# EGK_18625 – Ig-like domain-containing protein, Macaca mulatta [G7MWV9]

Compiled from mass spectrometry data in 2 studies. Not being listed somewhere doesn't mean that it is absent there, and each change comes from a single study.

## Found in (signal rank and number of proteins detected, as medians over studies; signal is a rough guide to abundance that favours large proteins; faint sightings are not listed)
- duodenum; rank 98 of 5900 (1 study)
- cecum; rank 140 of 6500 (1 study)
- stomach; rank 160 of 6600 (1 study)
- lung; rank 240 of 6200 (1 study)
- femoral vein; rank 190 of 3300 (1 study)
- ileocecum; rank 260 of 5300 (1 study)
- aortic arch; rank 250 of 4800 (1 study)
- femoral artery; rank 240 of 3500 (1 study)
- carotid artery; rank 280 of 4500 (1 study)
- thymus; rank 380 of 6800 (1 study)
- adrenal gland; rank 470 of 7100 (1 study)
- ovary; rank 390 of 4400 (1 study)
- uterus; rank 430 of 4800 (1 study)
- kidney; rank 600 of 5900 (1 study)
- fallopian tube; rank 770 of 6400 (1 study)
- frontal pole; rank 2400 of 6000 (1 study)
- superior temporal gyrus; rank 3100 of 6000 (1 study)

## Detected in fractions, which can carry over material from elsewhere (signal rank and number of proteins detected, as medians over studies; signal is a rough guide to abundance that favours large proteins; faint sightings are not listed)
- blood plasma, depleted of abundant proteins; rank 61 of 300 (1 study)